# fbl (rRNA 2'-O-methyltransferase fibrillarin) in Danio rerio

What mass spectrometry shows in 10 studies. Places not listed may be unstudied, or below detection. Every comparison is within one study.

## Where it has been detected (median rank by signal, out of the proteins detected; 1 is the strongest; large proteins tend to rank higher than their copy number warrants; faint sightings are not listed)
• PAC2 cells [rank 410 of 6400 (1 study)]
• liver [rank 380 of 5200 (1 study)]
• larval trunk [rank 650 of 5700 (1 study)]
• endothelial cells [rank 420 of 2000 (1 study)]
• embryo [rank 730 of 2700 (2 studies, 280 to 1200)]
• gut [rank 310 of 480 (1 study)]
• larva [rank 540 of 1300 (1 study)]
• atrium [rank 1100 of 5300 (1 study)]
• ventricle [rank 1200 of 5000 (1 study)]
• sperm [rank 2000 of 4700 (1 study)]